== Bos taurus FNTB (Protein farnesyltransferase subunit beta) ==

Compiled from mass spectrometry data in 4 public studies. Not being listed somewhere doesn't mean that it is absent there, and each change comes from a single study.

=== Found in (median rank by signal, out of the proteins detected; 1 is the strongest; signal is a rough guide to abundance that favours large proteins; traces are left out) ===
submandibular gland  #1000 of 3100 (1 study)
granulosa cells  #2600 of 4100 (1 study)
kidney  #3100 of 5200 (1 study)
arcuate nucleus  #3000 of 4300 (1 study)